== CAB39L (Calcium-binding protein 39-like) in Homo sapiens (entries 1 to 158 of 317) ==

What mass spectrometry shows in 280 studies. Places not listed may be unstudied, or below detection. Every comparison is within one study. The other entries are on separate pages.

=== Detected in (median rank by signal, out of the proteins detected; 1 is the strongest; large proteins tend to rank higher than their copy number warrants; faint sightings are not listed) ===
semen	no. 240 of 1800 (1 study)
EGI-1 cells	no. 700 of 5800 (1 study)
prostate cancer organoids	no. 820 of 7100 (1 study)
HMy2.C1R cells	no. 890 of 7700 (1 study)
OV81.2 cells	no. 870 of 7200 (1 study)
articular chondrocytes	no. 920 of 7200 (1 study)
LS1034 cells	no. 990 of 7900 (1 study)
bronchial epithelial cells (Homo sapiens with Severe acute respiratory syndrome-related coronavirus)	no. 850 of 5400 (1 study)
vertebra	no. 970 of 5700 (1 study)
hESC-derived organoids	no. 1100 of 7200 (1 study)
bronchial epithelial cells (Homo sapiens with Severe acute respiratory syndrome coronavirus 2)	no. 990 of 5400 (1 study)
UPMM3 cells	no. 780 of 3200 (1 study)
mitral valve	no. 790 of 3000 (1 study)
UPMM2 cells	no. 800 of 3000 (1 study)
patient-derived tumoroids	no. 1200 of 6600 (1 study)
MAST109 cells	no. 1400 of 8700 (1 study)
KCNR cells	no. 1500 of 8700 (1 study)
colorectal cancer organoids	no. 1300 of 6300 (2 studies, 1100 to 1400)
Mast97 cells	no. 1500 of 8700 (1 study)
OPM-2 cells	no. 1500 of 8100 (1 study)
occipital cortex	no. 1100 of 3800 (1 study)
iPSC-derived macrophages	no. 1300 of 5300 (3 studies, 910 to 2800)
ovarian tumor	no. 1600 of 8900 (1 study)
K562 cells	no. 1500 of 7500 (7 studies, 890 to 3900)
BLM cells	no. 1500 of 7700 (1 study)
skeletal muscle	no. 1200 of 4700 (3 studies, 620 to 1300)
meningioma	no. 880 of 2100 (1 study)
premotor cortex	no. 1200 of 3700 (1 study)
LNCaP cells	no. 1500 of 6000 (7 studies, 930 to 2000)
dentate gyrus	no. 1400 of 4900 (1 study)
myocardium	no. 1600 of 6000 (1 study)
NCI-H292 cells	no. 1600 of 6000 (1 study)
OCI-Ly1 cells	no. 1800 of 7900 (1 study)
adrenal gland	no. 1700 of 6900 (2 studies, 1400 to 2000)
VCaP cells	no. 1600 of 6300 (2 studies, 1200 to 2100)
temporal lobe	no. 1300 of 3800 (1 study)
temporal cortex	no. 1500 of 4800 (2 studies, 1300 to 1600)
cartilage chondrocytes	no. 1200 of 3100 (1 study)
LNCaP AI cells	no. 1800 of 6700 (1 study)
frontal cortex	no. 1300 of 3900 (4 studies, 950 to 1900)
T-REx-293 cells	no. 2000 of 8900 (1 study)
medulla oblongata	no. 1200 of 2900 (1 study)
bronchial epithelial cells	no. 1500 of 4600 (2 studies, 1100 to 2000)
NCI-H1975 cells	no. 2000 of 7900 (1 study)
HCT-15 cells	no. 1700 of 5400 (1 study)
skull	no. 1700 of 5100 (1 study)
LP-1 cells	no. 2100 of 8100 (1 study)
trophoblast stem cells	no. 1800 of 5200 (2 studies, 1600 to 1900)
A431 cells	no. 2200 of 7900 (1 study)
parietal cortex	no. 1500 of 3700 (1 study)
tear fluid	no. 1400 of 3100 (4 studies, 1200 to 1400)
endometrium	no. 1600 of 4000 (1 study)
iPSC-derived astrocytes (Homo sapiens with JC polyomavirus)	no. 2200 of 7600 (1 study)
Caco-2 cells	no. 2100 of 6800 (3 studies, 1800 to 3900)
brainstem	no. 1600 of 4000 (1 study)
BT12 cells	no. 1200 of 2400 (1 study)
neurons	no. 1900 of 5800 (1 study)
appendix	no. 1100 of 2000 (1 study)
cerebral cortex	no. 1900 of 5500 (4 studies, 1400 to 2800)
SK-MEL-147 cells	no. 2300 of 8000 (1 study)
brain	no. 1800 of 5100 (3 studies, 1000 to 2100)
prefrontal cortex	no. 1900 of 5100 (2 studies, 790 to 3000)
LPS141 cells	no. 2400 of 8200 (1 study)
trigeminal ganglion	no. 1300 of 2300 (1 study)
colon submucosa/wall	no. 1500 of 3000 (1 study)
prostate	no. 1800 of 4700 (2 studies, 940 to 2700)
pelvis	no. 2000 of 5400 (1 study)
olfactory bulb	no. 1500 of 3000 (2 studies, 1400 to 1600)
subcutaneous adipose tissue	no. 1700 of 3900 (1 study)
MFM223 and MDA-MB-231 cells	no. 2300 of 6900 (1 study)
mammary xenograft tumor (Homo sapiens with Mus musculus)	no. 2500 of 8100 (1 study)
pheochromocytoma cells	no. 1700 of 3600 (1 study)
neural progenitor cells	no. 2100 of 5700 (1 study)
carotid atherosclerotic plaque	no. 1900 of 4400 (1 study)
TT cells	no. 2500 of 8100 (1 study)
double-positive cells	no. 2100 of 5800 (1 study)
ovary	no. 1400 of 2300 (1 study)
Caco-2 cells (Homo sapiens with Severe acute respiratory syndrome coronavirus 2)	no. 2200 of 6100 (2 studies, 2000 to 2500)
testis	no. 2200 of 5700 (1 study)
SW480 cells	no. 2700 of 8500 (3 studies, 1300 to 2800)
colon	no. 2000 of 4600 (2 studies, 870 to 3100)
OV231 cells	no. 2500 of 7200 (1 study)
cortical plate	no. 1500 of 2600 (1 study)
aortic valve	no. 1800 of 3800 (1 study)
hippocampus	no. 1900 of 4100 (2 studies, 1300 to 2500)
HAP1 cells	no. 2600 of 7800 (4 studies, 1600 to 3500)
iPSC-derived cardiomyocytes	no. 2400 of 6300 (4 studies, 1600 to 5300)
GP2d cells	no. 2400 of 6200 (1 study)
sperm	no. 2100 of 5000 (5 studies, 560 to 3300)
SW1463 cells	no. 2800 of 8600 (1 study)
cardiac fibroblasts	no. 1900 of 3900 (1 study)
dorsolateral prefrontal cortex	no. 1700 of 2800 (1 study)
kidney	no. 2500 of 6400 (1 study)
PEO1 cells	no. 2500 of 6300 (1 study)
cortical organoids	no. 2200 of 4800 (1 study)
iPSC-derived dopaminergic neurons	no. 3000 of 8800 (1 study)
anus	no. 1600 of 2600 (1 study)
meninges	no. 1700 of 2800 (2 studies, 1200 to 2100)
synovial membrane	no. 2700 of 7000 (1 study)
SUP-T1 cells	no. 1800 of 3100 (1 study)
breast	no. 2700 of 7300 (1 study)
BE(2)-C cells	no. 2800 of 7400 (1 study)
ventricular zone	no. 1700 of 2600 (1 study)
MDA-MB-415 cells	no. 2100 of 4000 (1 study)
heart left ventricle	no. 2700 of 6800 (2 studies, 2100 to 3300)
NB1 cells	no. 3000 of 8300 (2 studies, 2300 to 3800)
BT-474 cells	no. 2500 of 5800 (4 studies, 1400 to 2900)
infrarenal aorta	no. 1600 of 2300 (1 study)
microglia	no. 2800 of 7200 (1 study)
SH-SY5Y cells	no. 3100 of 8600 (6 studies, 2400 to 6400)
exocrine pancreas parenchyma	no. 2600 of 5900 (1 study)
PC-3 cells	no. 2200 of 4200 (4 studies, 1200 to 2800)
placenta barrier model	no. 2800 of 7000 (1 study)
temporal artery	no. 2200 of 4200 (1 study)
urinary bladder	no. 2300 of 4600 (1 study)
cardiac microtissue	no. 2000 of 3300 (1 study)
coronary artery endothelial cells	no. 2400 of 4800 (2 studies, 2000 to 2900)
white matter	no. 2600 of 5200 (2 studies, 2300 to 2900)
cerebellum	no. 2200 of 3800 (3 studies, 1000 to 2300)
SK-MEL-2 cells	no. 3200 of 8000 (1 study)
iPSC-derived retinal pigment epithelium	no. 3100 of 7600 (1 study)
NCI-H2030 cells	no. 3200 of 7900 (1 study)
skin	no. 2600 of 5200 (3 studies, 2300 to 2700)
oral squamous cell carcinoma	no. 2400 of 4600 (1 study)
HT-29 cells	no. 3500 of 9100 (3 studies, 2100 to 3800)
HFFF2 cells	no. 3000 of 6700 (1 study)
T47D cells	no. 2700 of 5200 (6 studies, 1400 to 3400)
SW620 cells	no. 3100 of 7200 (2 studies, 2100 to 4200)
left ventricle	no. 2800 of 5600 (4 studies, 2000 to 3200)
left atrium	no. 2700 of 5300 (1 study)
head and neck squamous cell carcinoma tumor	no. 3600 of 9200 (1 study)
exocrine pancreas	no. 3100 of 6700 (1 study)
LGG275 astrocytoma cells	no. 2700 of 5300 (1 study)
gingival fibroblasts (Homo sapiens with Human alphaherpesvirus 1)	no. 2700 of 5200 (1 study)
DLD-1 cells	no. 3600 of 9300 (2 studies, 2100 to 5200)
organotypic epidermis	no. 3100 of 6700 (1 study)
pancreatic islets	no. 3200 of 6900 (1 study)
HCC1937 cells	no. 2500 of 4100 (1 study)
retinal pigment epithelium	no. 3300 of 7100 (1 study)
stem cell-derived islets	no. 2600 of 4700 (1 study)
femoral artery	no. 2300 of 3600 (1 study)
occipital artery	no. 2500 of 4200 (1 study)
middle temporal gyrus	no. 2200 of 3200 (1 study)
sensorimotor cortex	no. 2200 of 3200 (1 study)
MCF10A cells	no. 3600 of 8400 (2 studies, 2700 to 4500)
kidney organoids	no. 2300 of 3500 (1 study)
BeWo b30 cells	no. 2500 of 4000 (1 study)
leukemic stem/progenitor cells	no. 3500 of 7800 (1 study)
thoracic aorta	no. 3300 of 6800 (1 study)
mobilized peripheral blood CD34+ cells	no. 3700 of 8300 (1 study)
22Rv1 cells	no. 3200 of 6100 (2 studies, 1600 to 4700)
BT-20 cells	no. 2600 of 4000 (1 study)
heart	no. 2400 of 3600 (2 studies, 1900 to 3000)
cultured adipocytes	no. 3200 of 6000 (1 study)
NCI-H1568 cells	no. 3500 of 7200 (1 study)
SW480 and SW620 cells	no. 2500 of 3700 (1 study)
pancreatic stroma	no. 3000 of 5300 (1 study)
MCF7 cells	no. 3700 of 7800 (9 studies, middle half 2500 to 5400)